# PNPLA2 – Patatin-like phospholipase domain-containing protein 2 in Homo sapiens

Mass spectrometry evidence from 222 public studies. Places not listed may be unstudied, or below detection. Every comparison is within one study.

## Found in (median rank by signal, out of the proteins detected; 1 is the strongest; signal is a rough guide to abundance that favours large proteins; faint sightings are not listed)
- jejunal enterocytes [#510 of 6200 (1 study)]
- adipocytes [#650 of 3700 (2 studies, 260 to 1000)]
- brown adipocytes [#850 of 3100 (1 study)]
- myotubes [#1400 of 4800 (1 study)]
- pancreatic stroma [#1500 of 5300 (1 study)]
- visceral adipose tissue [#1100 of 2400 (2 studies, 900 to 1200)]
- LNCaP cells [#2300 of 6300 (5 studies, 1300 to 3400)]
- skeletal muscle fibers [#1700 of 3200 (1 study)]
- cultured adipocytes [#2400 of 6000 (1 study)]
- subcutaneous adipose tissue [#2000 of 3900 (3 studies, 1400 to 2500)]
- heart left ventricle [#2700 of 6800 (2 studies, 1100 to 4400)]
- intestinal epithelial cell monolayers [#2500 of 5500 (1 study)]
- adrenal gland [#2400 of 4900 (2 studies, 2000 to 2800)]
- jejunal enteroids [#2800 of 6700 (1 study)]
- Ramos cells [#2900 of 6800 (1 study)]
- granulosa cells [#2400 of 4600 (1 study)]
- HMC3 cells [#3300 of 8200 (1 study)]
- Calu-3 cells (Homo sapiens with Severe acute respiratory syndrome coronavirus 2) [#2900 of 5800 (2 studies, 2400 to 3400)]
- low-grade serous ovarian cancer cells [#2200 of 3400 (1 study)]
- intestinal organoid monolayers (Homo sapiens with microbial community) [#3000 of 6300 (1 study)]
- organotypic epidermis [#3100 of 6700 (1 study)]
- MEG-01 cells [#3300 of 7300 (2 studies, 2900 to 3700)]
- jejunal mucosa [#3100 of 6400 (1 study)]
- pancreatic cancer cells [#3300 of 7000 (2 studies, 2500 to 4000)]
- blood neutrophils [#2600 of 4500 (2 studies, 2200 to 3100)]
- blood [#2300 of 3400 (1 study)]
- 1321N1 cells [#4200 of 11000 (1 study)]
- HCCLM3 cells [#3100 of 5800 (1 study)]
- Hs 578T cells [#3200 of 5800 (1 study)]
- placenta barrier model [#3500 of 7000 (1 study)]
- MCF-7 cells [#3800 of 8200 (2 studies, 3400 to 4200)]
- DLD-1 cells [#3800 of 7800 (4 studies, 3200 to 5700)]
- VCaP cells [#3600 of 7100 (1 study)]
- vertebra bone marrow [#3200 of 5400 (1 study)]
- A549 cells [#3900 of 8100 (7 studies, 2900 to 6200)]
- patient-derived tumoroids [#3600 of 6600 (1 study)]
- prostate cancer organoids [#3700 of 7100 (1 study)]
- HT-1080 cells [#4100 of 8200 (1 study)]
- embryonic stem cells [#3800 of 7200 (1 study)]
- PC-3 cells [#3900 of 7500 (4 studies, 3300 to 4600)]
- breast [#3800 of 7300 (1 study)]
- HCT116 cells [#3800 of 7300 (6 studies, 2500 to 4900)]
- thoracic aorta [#3800 of 6800 (1 study)]
- SaOS-2 cells [#3800 of 7000 (1 study)]
- HT-29 cells [#4500 of 9400 (2 studies, 4300 to 4700)]
- A549 cells (Homo sapiens with Influenza A virus) [#4300 of 8800 (2 studies, 3900 to 4800)]
- MV4-11 cells [#4000 of 7400 (3 studies, 3700 to 5900)]
- ovarian tumor [#4400 of 8900 (1 study)]
- U-87 MG cells [#4200 of 7900 (2 studies, 3800 to 4500)]
- NCI-H660 cells [#4600 of 9500 (1 study)]
- A375 cells [#4200 of 8000 (3 studies, 3200 to 5100)]
- kidney endothelial cells [#4400 of 8500 (1 study)]
- enteroids [#3800 of 6300 (1 study)]
- MDA-MB-231 cells [#4600 of 9300 (4 studies, 4100 to 6000)]
- SW480 cells [#4400 of 8500 (3 studies, 3200 to 5700)]
- pelvis bone marrow [#3500 of 5500 (1 study)]
- HEK293 Flp-In cells [#4400 of 8400 (1 study)]
- lung endothelial cells [#4400 of 8500 (1 study)]
- SK-MEL-28 cells [#5000 of 11000 (1 study)]
- MDA-MB-468 cells [#4500 of 8800 (2 studies, 3500 to 5400)]
- PANC-1 cells [#4200 of 7800 (3 studies, 4100 to 4300)]
- skin organoid epidermis [#4000 of 7100 (1 study)]
- Huh7 cells [#4500 of 8600 (4 studies, 3600 to 6800)]
- brain endothelial cells [#4400 of 8500 (1 study)]
- LM2 cells [#4100 of 7100 (1 study)]
- melanoma [#4200 of 7400 (2 studies, 3200 to 5100)]
- cultured cancer cells [#4400 of 8300 (1 study)]
- OVSAHO cells [#3400 of 5000 (1 study)]
- iPSC-derived cardiomyocytes [#5100 of 11000 (1 study)]
- NALM-6 cells [#4400 of 8100 (1 study)]
- neutrophils [#3500 of 5000 (1 study)]
- HEK293 cells [#4700 of 8900 (7 studies, 4200 to 5700)]
- CD4+ T cells [#4400 of 7700 (1 study)]
- K562 cells [#4300 of 7500 (8 studies, middle half 3800 to 4600)]
- GAMG cells [#4200 of 7000 (2 studies, 4000 to 4400)]
- T47D cells [#4000 of 6400 (2 studies, 3400 to 4700)]
- prostate cancer cells [#5000 of 9600 (1 study)]
- pericytes [#4100 of 6500 (1 study)]
- LS180 cells [#5400 of 11000 (1 study)]
- exocrine pancreas parenchyma [#3900 of 5900 (1 study)]
- HepG2 cells [#4500 of 7700 (11 studies, middle half 4100 to 5300)]
- MIA PaCa-2 cells [#4300 of 6900 (4 studies, 3600 to 5700)]
- U2OS cells [#4800 of 8300 (2 studies, 4100 to 5400)]
- cancer cell lines [#4200 of 6600 (1 study)]
- NCI-H292 cells [#4000 of 6000 (1 study)]
- Huh7 cells (Homo sapiens with SARS coronavirus) [#4200 of 6500 (1 study)]
- pericytes (Homo sapiens with Severe acute respiratory syndrome coronavirus 2) [#4200 of 6500 (1 study)]
- HEK293T cells [#4600 of 7600 (4 studies, 2000 to 5800)]
- liver endothelial cells [#4800 of 8400 (1 study)]
- pericytes (Homo sapiens with Human immunodeficiency virus 1 with Severe acute respiratory syndrome coronavirus 2) [#4200 of 6500 (1 study)]
- RKO cells [#4100 of 5900 (1 study)]
- PSN1 cells [#5000 of 8900 (1 study)]
- cardiac endothelial cells [#4900 of 8400 (1 study)]
- trophectoderm-like cells [#5100 of 8600 (1 study)]
- articular chondrocytes [#4600 of 7200 (1 study)]
- aortic endothelial cells [#5100 of 8600 (1 study)]
- H441 cells [#4800 of 7600 (1 study)]
- A2780 cells [#4800 of 7300 (1 study)]
- KCNR cells [#5200 of 8700 (1 study)]
- H460 cells [#4500 of 6500 (1 study)]
- induced pluripotent stem cells [#5000 of 8000 (1 study)]
- leukemic stem/progenitor cells [#5000 of 7800 (1 study)]
- MCF10A cells [#5100 of 8400 (2 studies, 4700 to 5600)]
- lymphoma cell lines [#5400 of 9100 (1 study)]
- Jurkat cells [#4900 of 7500 (5 studies, 3800 to 6200)]
- A431 cells [#5000 of 7900 (1 study)]
- HUVEC [#5400 of 8900 (2 studies, 4900 to 5800)]
- OPM-2 cells [#5100 of 8100 (1 study)]
- blood outgrowth endothelial cells [#5200 of 8300 (1 study)]
- OVCAR-3 cells [#5300 of 8700 (2 studies, 5000 to 5700)]
- D283 Med cells [#5600 of 9600 (1 study)]
- cholangiocytes [#5000 of 7500 (1 study)]
- HaCaT cells [#5300 of 8400 (1 study)]
- endothelial colony forming cells [#5400 of 8300 (1 study)]
- NCI-H929 cells [#5400 of 8500 (1 study)]
- MD55A3 cells [#5200 of 7700 (1 study)]
- ARPE-19 cells [#5500 of 8300 (1 study)]
- COR-L24 cells [#5700 of 8500 (1 study)]
- Merkel cell carcinoma xenograft tumor (Homo sapiens with Mus musculus) [#6600 of 11000 (1 study)]
- T-REx-293 cells [#6000 of 8900 (1 study)]
- SH-SY5Y cells [#6000 of 8700 (3 studies, 4200 to 6300)]
- kidney tubular epithelial cells [#6300 of 9200 (1 study)]

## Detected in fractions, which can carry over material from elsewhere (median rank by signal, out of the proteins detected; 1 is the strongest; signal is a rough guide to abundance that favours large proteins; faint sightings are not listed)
- SUM159PT cells, lipid droplets [#16 of 620 (1 study)]
- THP-1 macrophages, lipid droplets [#130 of 1600 (1 study)]

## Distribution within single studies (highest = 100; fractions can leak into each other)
- HCC1187 cells 100, SK-BR-3 cells 71, HCC1569 cells 70, HCC1954 cells 67, down to BT-549 cells 48
- HCC1419 cells 100, T47D cells 41, HCC1143 cells 40, BT-20 cells 34, down to MCF7 cells 24
- HCC2157 cells 100, HCC1599 cells 95, MDA-MB-453 cells 60, SUM185PE cells 59, down to HCC1937 cells 44
- ALL-PO cells 100, Kasumi-10 cells 80, NALM-6 cells 75, RPMI-8402 cells 70, down to PEER cells 30
- adipocytes 100, white adipose tissue 73, stromal vascular fraction 11
- LNCaP cells 100, RKO cells 19, GAMG cells 18, HepG2 cells 13, down to MCF7 cells 3

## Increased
- 6 Gy irradiation (48 h) vs untreated, in PBRM1 knockout cells [human 1BR3-hTERT immortalized fibroblasts]: 1.7-fold (n=2)
- gefitinib (48 h) vs untreated, both with control siRNA [human A431 epidermoid carcinoma cells]: 1.3-fold (n=3)
- gefitinib (48 h) vs untreated, both with BCL6 siRNA [human A431 epidermoid carcinoma cells]: 1.4-fold (n=3)
- 20 µM E2 vs untreated [human BT474 breast cancer cells]: 2.3-fold (n=4)
- rosiglitazone vs solvent control [adipocytes differentiated in culture from stromal vascular fraction cells of human subcutaneous adipose tissue]: 17-fold (n=7)
- orthochromatic stage vs polychromatophilic stage [FACS-sorted erythroid cells from in vitro differentiation of human CD34+ hematopoietic stem and progenitor cells]: 2.1-fold (n=4)
- gefitinib-resistant HCC827/GR vs parental HCC827 [human HCC827 lung adenocarcinoma cells]: 3.2-fold (n=3)
- TGFB1 (10 ng/mL, 48 h) vs untreated [human HCCLM3 hepatocellular carcinoma cells]: 2.1-fold (n=3)
- auxin-induced UPF1 depletion (18 h) vs DMSO [human HCT116 cells with auxin-inducible degron-tagged UPF1]: 1.6-fold (n=5)
- auxin-induced UPF1 depletion (24 h) vs DMSO [human HCT116 cells with auxin-inducible degron-tagged UPF1]: 1.6-fold (n=4)
- 0.2 mM palmitic acid (24 h) vs BSA vehicle [human HCT116 colon cancer cells]: 2.2-fold (n=6)
- 0.2 mM palmitic acid (24 h) vs BSA vehicle [human HCT15 colon cancer cells]: 1.7-fold (n=6)
- oleic acid vs vehicle [human HEK-293 cells]: 2.1-fold (n=3)
- oleic acid plus FAC vs FAC alone [human HEK-293 cells]: 2-fold (n=3)
- chronic heat stress 39 °C for 4 days vs 37 °C, Hsp90β knockout [human HEK293T cells]: 1.6-fold (n=3)
- MARCHF6 knockout vs non-targeting control [human HEK293T cells]: 2.1-fold (n=3)
- acetaminophen plus interleukin-6 vs interleukin-6 alone [human HepG2 hepatoma cells]: 2.6-fold (n=3)
- acetaminophen vs DMSO vehicle [human HepG2 hepatoma cells]: 2.5-fold (n=3)
- simvastatin (25 µM, 48 h) vs vehicle control [human HepG2 cells]: quantified only in simvastatin (n=3, technical repeats)
- MG132 (from 2 h after infection) vs no MG132, in vaccinia virus infection at 12 h [human HFFF-TERT fibroblasts]: 4.3-fold (n=3)
- PHD2 and GSTP1 double knockout vs control [human HT29 colorectal cancer cells]: 2.9-fold (n=3)
- 50 µM mitragynine (24 h) vs DMSO vehicle [human HT-29 colorectal adenocarcinoma cells]: 1.8-fold (n=5)
- Inflachromene (5 days) vs untreated [proliferative early-passage human IMR90 lung fibroblasts]: 1.6-fold (n=3)
- 8 uM Bortezomib (4 h) vs untreated, proliferative cells [human IMR90 lung fibroblasts]: 1.8-fold (n=4)
- 8 uM Bortezomib (4 h) vs untreated, senescent cells [human IMR90 lung fibroblasts]: 2.1-fold (n=4)
- day 2 vs day 0 of neuronal differentiation [H9 human embryonic stem cells differentiating into induced neurons by NGN2 induction]: 1.3-fold (n=2)
- day 4 of differentiation vs day 0 iPSCs [human Ff-I01 iPSCs differentiated into hepatocyte-like cells in 2D culture]: 1.7-fold (n=2)
- day 7 of differentiation vs day 0 iPSCs [human Ff-I01 iPSCs differentiated into hepatocyte-like cells in 2D culture]: 2.3-fold (n=3)
- day 9 of differentiation vs day 0 iPSCs [human Ff-I01 iPSCs differentiated into hepatocyte-like cells in 2D culture]: 2.9-fold (n=3)
- day 11 of differentiation vs day 0 iPSCs [human Ff-I01 iPSCs differentiated into hepatocyte-like cells in 2D culture]: 2.2-fold (n=3)
- day 21 of differentiation vs day 0 iPSCs [human Ff-I01 iPSCs differentiated into hepatocyte-like cells in 2D culture]: 2-fold (n=3)
- apical-out suspension culture vs Matrigel culture, both in differentiation medium for 6 days [human jejunal enteroids derived from adult stem cells]: 6.9-fold (n=4)
- CTL019 CAR-T cells (3 days) vs no CAR-T cells, non-targeting control [human JeKo-1 mantle cell lymphoma cells with CRISPR activation]: 2.9-fold (n=3)
- CDS2 knockout vs control sgRNA [human K562 leukemia cells]: 2.4-fold (n=4)
- differentiation day 1 (24 h) vs proliferating myoblasts (day -1) [immortalized human KM155C25 skeletal muscle satellite cells]: 1.6-fold (n=3)
- differentiation day 2 (48 h) vs proliferating myoblasts (day -1) [immortalized human KM155C25 skeletal muscle satellite cells]: 1.6-fold (n=3)
- differentiation day 3 (72 h) vs proliferating myoblasts (day -1) [immortalized human KM155C25 skeletal muscle satellite cells]: 1.8-fold (n=3)
- differentiation day 4 (96 h) vs proliferating myoblasts (day -1) [immortalized human KM155C25 skeletal muscle satellite cells]: 1.8-fold (n=3)
- hepatocellular carcinoma tumor vs adjacent non-tumor tissue [liver tissue from patients with hepatocellular carcinoma]: 2.9-fold (n=124)
- LNCaP prostate cancer cells vs benign RWPE-1 cells, both in MEM [human LNCaP prostate cancer cells vs human RWPE-1 benign prostate epithelial cells]: 1.7-fold (n=3)
- 10 nM R1881 vs ethanol vehicle [human LNCaP cells grown in charcoal-stripped serum medium]: 2-fold (n=3)
- transformed M1B26 cells vs MCF10A cells [FACS-sorted green-labelled human M1B26 cells (transformed MCF10A derivative) vs FACS-sorted red-labelled human MCF10A breast epithelial cells]: quantified only in M1B26 alone (n=5)
- stimulation (anti-CD3/CD28, IL-12, IL-18, 18 h) vs IL-2 only [IL-2 expanded human MAIT cells isolated from blood and cultured]: 1.5-fold (n=4)
- long-term estrogen-deprived (LTED) cells in their own estrogen-free medium vs parental cells in normal medium [human MCF7 breast cancer cells]: 1.7-fold (n=3)
- long-term estrogen deprivation vs parental regular medium [human MCF7 breast cancer cells]: 1.6-fold (n=3)
- palbociclib (7 days) vs DMSO, in serum-containing medium [human MDA-MB-231 breast cancer cells]: 1.5-fold (n=2)
- TR-57 (150 nM, 48 h) vs DMSO vehicle [human MDA-MB-231 triple-negative breast cancer cells]: 3.7-fold (n=11)
- radioresistant vs parental (radiosensitive) [human MDA-MB-231 triple-negative breast cancer cells]: 2.5-fold (n=3)
- CDS2 knockout vs control sgRNA [human NCI-H2030 lung cancer cells]: 2-fold (n=4)
- BCL2 inhibitor (72 h) vs DMSO [human high-grade serous ovarian cancer cells]: 2.3-fold (n=3)
- sotorasib plus JWJ-01-306 vs sotorasib alone (3 days) [human pancreatic ductal adenocarcinoma cells]: 1.6-fold (n=3)
- JWJ-01-306 (5 days) vs DMSO [human pancreatic ductal adenocarcinoma cells]: 2-fold (n=3)
- sotorasib plus JWJ-01-306 vs sotorasib alone (5 days) [human pancreatic ductal adenocarcinoma cells]: 2.2-fold (n=3)
- compound T (48 h) vs DMSO [human PC3 cells]: 2.2-fold (n=3)
- β-boswellic acid (50 µM, 48 h) vs untreated [human PC-3 prostate cancer cells]: 1.9-fold (n=3)
- 10 µM TBBPA vs DMSO (4 days) [in vitro differentiated human SGBS adipocytes]: 2.7-fold (n=4)
- 10 µM TCBPA vs DMSO (4 days) [in vitro differentiated human SGBS adipocytes]: 2.4-fold (n=4)
- 10 µM TCBPA vs DMSO (8 days) [in vitro differentiated human SGBS adipocytes]: 2.7-fold (n=4)
- FT671 vs DMSO, undifferentiated [human SH-SY5Y neuroblastoma cells]: quantified only in Undiff FT671 (n=3)
- CDS2 knockout vs control sgRNA [human SK-MEL-2 melanoma cells]: 3.1-fold (n=4)
- VZV infection (48 h) vs uninfected [human SK-N-BE2 neuroblastoma cells]: 1.6-fold (n=12)
- EZH2 inhibitor vs DMSO [human SU-DHL-6 diffuse large B cell lymphoma cells]: 1.6-fold (n=4)
- DOT1L inhibitor plus EZH2 inhibitor vs DMSO [human SU-DHL-6 diffuse large B cell lymphoma cells]: 1.6-fold (n=4)
- MZ1-resistant vs parental [human SUM159 breast cancer cells]: 2.5-fold (n=4)
- hypoxia vs normoxia, both at pH 6.4 [human SW1222 colorectal cancer cells]: 2.3-fold (n=3)
- acidic pH 6.4 vs pH 7.4, both in hypoxia [human SW1222 colorectal cancer cells]: 2.1-fold (n=3)
- 20 nm ammonium gold nanoparticles (15 µg/mL, 24 h) vs untreated [undifferentiated human THP-1 monocytic cells]: 2-fold (n=3)
- temozolomide for 6 days vs untreated [human U251 glioblastoma cells under continuous temozolomide treatment]: 1.5-fold (n=5)
- temozolomide for 10 days vs untreated [human U251 glioblastoma cells under continuous temozolomide treatment]: 1.5-fold (n=5)
- prostratin vs untreated [human U937 promonocytic cells]: 1.4-fold (n=3)

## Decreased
- CR-1-31-B (10 nM, 36 h) vs DMSO [human A375 melanoma cells]: 1.6-fold (n=4)
- triple-negative breast tumor vs matched adjacent non-tumor tissue [surgically resected breast tissue from patients with triple-negative breast cancer]: 2.2-fold (n=9)
- FBL knockdown vs scrambled control, 96 h [cultured human cells]: 1.4-fold (n=3)
- embryoid body differentiation vs undifferentiated stem cells [embryoid bodies differentiated from human H9 embryonic stem cells vs human H9 embryonic stem cells]: 1.3-fold (n=3)
- doxycycline-induced EWSR1-FLI1 knockdown vs untreated [human EW-22 Ewing sarcoma cells with doxycycline-inducible EWSR1-FLI1 shRNA]: 1.5-fold (n=3)
- doxycycline-induced EWSR1-ERG knockdown vs untreated [human EW-3 Ewing sarcoma cells with doxycycline-inducible EWSR1-ERG shRNA]: 1.5-fold (n=3)
- IFNγ vs untreated [human HAP1 wild-type cells]: 1.5-fold (n=3)
- CB039 (24 h) vs DMSO [human HCT-116 colon cancer cells]: 2.1-fold (n=4)
- CB093 (24 h) vs DMSO [human HCT-116 colon cancer cells]: 1.5-fold (n=4)
- E326K GCase overexpression vs empty vector [human Flp-In T-REx HEK293 cells inducibly expressing V5-FLAG-tagged GCase or empty vector]: 1.6-fold (n=2)
- L444P GCase overexpression vs empty vector [human Flp-In T-REx HEK293 cells inducibly expressing V5-FLAG-tagged GCase or empty vector]: 1.4-fold (n=2)
- BI03058451 (1 µM, 24 h) vs DMSO [human HEK293 cells]: 3.7-fold (n=3)
- cycloheximide (100 µg/ml, 24 h) vs DMSO [human HEK293 cells]: 3-fold (n=3)
- CC-885 (1 µM, 24 h) vs DMSO [human HEK293 cells]: 3.2-fold (n=3)
- DMAG-17 (3 days) vs untreated [proliferative early-passage human IMR90 lung fibroblasts]: 2.1-fold (n=3)
- day 4 vs day 0 of neuronal differentiation [H9 human embryonic stem cells differentiating into induced neurons by NGN2 induction]: 1.4-fold (n=2)
- day 6 vs day 0 of neuronal differentiation [H9 human embryonic stem cells differentiating into induced neurons by NGN2 induction]: 2.2-fold (n=2)
- day 8 vs day 0 of neuronal differentiation [H9 human embryonic stem cells differentiating into induced neurons by NGN2 induction]: 3.4-fold (n=2)
- day 10 vs day 0 of neuronal differentiation [H9 human embryonic stem cells differentiating into induced neurons by NGN2 induction]: 3.8-fold (n=2)
- day 12 vs day 0 of neuronal differentiation [H9 human embryonic stem cells differentiating into induced neurons by NGN2 induction]: 4.8-fold (n=2)
- day 3 of neuronal differentiation vs undifferentiated iPSCs [human KOLF2.1J iPSCs differentiated into neurons in culture]: quantified only in day 0 (n=5)
- RNF19B activation vs non-targeting control, both after CTL019 CAR-T cells [human JeKo-1 mantle cell lymphoma cells with CRISPR activation]: 1.5-fold (n=3)
- erdafitinib-resistant vs parental [human JMSU1 bladder cancer cells]: 1.7-fold (n=3)
- tamoxifen-resistant (TAMR) vs parental, both serum-starved and unstimulated [human MCF7 breast cancer cells]: 2.1-fold (n=3)
- E14 (1 µM, 18 h) vs DMSO [human MM.1S multiple myeloma cells]: 5-fold (n=4)
- IGF1 supplementation vs none, day 5 of differentiation [primary human myotubes differentiated in culture from skeletal muscle myoblasts in serum-free medium]: 1.5-fold (n=4)
- vvDD-IL15 vaccinia virus infection vs mock [human PANC-1 pancreatic carcinoma cells]: 1.6-fold (n=4)
- vvDD-IL2 vaccinia virus infection vs mock [human PANC-1 pancreatic carcinoma cells]: 1.7-fold (n=4)
- 40 nM bis-HTE-dd-cGAMP for 18 h vs untreated [human THP-1 monocytic cells]: 2-fold (n=4)
- MVA infection with cytosine arabinoside (12 h) vs mock-infected (12 h) [PMA-differentiated human THP-1 macrophages]: 1.9-fold (n=2)
- TBXT-inhibiting DARPin D4 vs control DARPin E3_5, both with IGFBP3 knockout [human UM-Chor1 chordoma cells expressing Cas9]: 1.8-fold (n=3)

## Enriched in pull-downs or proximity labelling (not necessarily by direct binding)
- FLAG-PLIN5 pull-down vs FLAG-β-Gal pull-down [anti-FLAG pull-downs from human AC16 cardiomyocytes]: quantified only in PLIN5 wt IP (n=3)
- FLAG-PLIN5(Δ461-463) pull-down vs FLAG-β-Gal pull-down [anti-FLAG pull-downs from human AC16 cardiomyocytes]: quantified only in PLIN5 Δ461-463 IP (n=3)
- PLIN1-APEX2 labeling vs negative control without H2O2, both with forskolin [neutravidin pull-downs of biotinylated proteins from human adipocytes differentiated in culture from adipose-derived progenitor cells]: quantified only in PLIN1 Fsk (n=3)
- x-alk-IAA probe with UV vs DMSO vehicle [neutravidin pull-downs of clicked probe-labeled proteins from human epithelial cancer cells]: 8.3-fold (n=4)
- x-alk-IAA probe with UV vs without UV [neutravidin pull-downs of clicked probe-labeled proteins from human epithelial cancer cells]: 5.1-fold (n=4)
- HILPDA-TurboID pull-down vs NES-TurboID pull-down [streptavidin pull-downs from human RCC4 clear cell renal carcinoma cells expressing TurboID fusions]: quantified only in HILPDA bait (n=2)

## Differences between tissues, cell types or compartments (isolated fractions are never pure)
- late vs early endosomes, infected without amphotericin B [Homo sapiens A549 cells]: 6-fold higher (n=3)
- primary adipocytes vs stromal vascular fraction [Homo sapiens]: 8.8-fold higher (n=7)
- nucleus vs cytosol, resting cells [Homo sapiens CD4+ T cells]: 2.5-fold lower (n=3)
- membrane/organelle fraction vs cytosol, resting cells [Homo sapiens CD4+ T cells]: 2-fold lower (n=3)
- whole adipose tissue vs stromal vascular fraction [Homo sapiens]: 6.7-fold higher (n=7)

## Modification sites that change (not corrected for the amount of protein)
- S404 phosphorylation (Q96AD5): activation for 6 h vs unstimulated [human Jurkat T cells]: 2.5-fold higher (n=3)
- S404 phosphorylation (Q96AD5): long-term oestrogen deprivation (LTED) vs estradiol-supplemented wild type [human MCF7 breast cancer cells]: 3.9-fold lower (n=3)
- S404 phosphorylation (Q96AD5): MRTX1257 (24 h) vs DMSO [human MIA PaCa-2 pancreatic cancer cells]: 1.4-fold higher (n=4)
- S404 phosphorylation (Q96AD5): cisplatin for 24 h vs untreated, V5-CT45 cells [human OVCAR5 ovarian cancer cells]: 2.4-fold lower (n=4)
- S404 phosphorylation (Q96AD5): kinase-dead DYRK1A(K188R)-SFB vs wild-type DYRK1A-SFB overexpression [human RPE-1 retinal pigment epithelial cells]: 1.5-fold higher (n=4)
- S404 phosphorylation (Q96AD5): 2 µM rosiglitazone vs solvent control [differentiated human SGBS adipocytes at day 12]: 55-fold higher (n=4)
- S404 phosphorylation (Q96AD5): MRTX1257 (24 h) vs DMSO [human SW837 colorectal cancer cells]: 1.3-fold higher (n=4)
- S428 phosphorylation (Q96AD5): 10% serum (10 min) vs untreated [human cardiac myocytes (HCM) in culture]: 1.7-fold lower (n=4)
- S428 phosphorylation (Q96AD5): orthochromatic stage vs polychromatophilic stage [FACS-sorted erythroid cells from in vitro differentiation of human CD34+ hematopoietic stem and progenitor cells]: 3-fold higher (n=4)
- S428 phosphorylation (Q96AD5): PIM3 overexpression vs control [human liver cancer cells]: 2.1-fold lower (n=3)
- S428 phosphorylation (Q96AD5): 10% serum (10 min) vs untreated [human ML-1 cells]: 1.6-fold higher (n=4)
- S428 phosphorylation (Q96AD5): cisplatin for 24 h vs untreated, V5-CT45 cells [human OVCAR5 ovarian cancer cells]: 3.2-fold lower (n=4)
- S428 phosphorylation (Q96AD5): DYRK1A(WT)-SFB overexpression vs parental [human RPE-1 retinal pigment epithelial cells]: 2.1-fold lower (n=4)
- S428 phosphorylation (Q96AD5): kinase-dead DYRK1A(K188R)-SFB vs wild-type DYRK1A-SFB overexpression [human RPE-1 retinal pigment epithelial cells]: 2.5-fold higher (n=4)
- S428 phosphorylation (Q96AD5): 2 µM rosiglitazone vs solvent control [differentiated human SGBS adipocytes at day 12]: 2.7-fold higher (n=4)
- S428 phosphorylation (Q96AD5): differentiated adipocytes (solvent) vs preadipocytes [differentiated human SGBS adipocytes at day 12 vs human SGBS preadipocytes]: 3.3-fold higher (n=4)
- S428 phosphorylation (Q96AD5): ETC-159 (56 h) vs vehicle [orthotopic xenograft tumours of human HPAF-II pancreatic cancer cells in NSG mice]: 1.9-fold lower (n=5)